# NME2 – Nucleoside diphosphate kinase, Felis catus

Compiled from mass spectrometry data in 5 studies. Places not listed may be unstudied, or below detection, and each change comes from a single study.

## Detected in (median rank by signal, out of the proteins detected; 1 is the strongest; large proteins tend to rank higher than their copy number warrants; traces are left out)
• oocytes; rank 190 of 3200 (1 study)
• renal medulla; rank 280 of 2400 (1 study)
• brain; rank 260 of 1300 (1 study)
• heart; rank 200 of 530 (1 study)
• renal cortex; rank 440 of 2600 (1 study)
• skeletal muscle; rank 610 of 2100 (1 study)
• connective tissue; rank 820 of 1800 (1 study)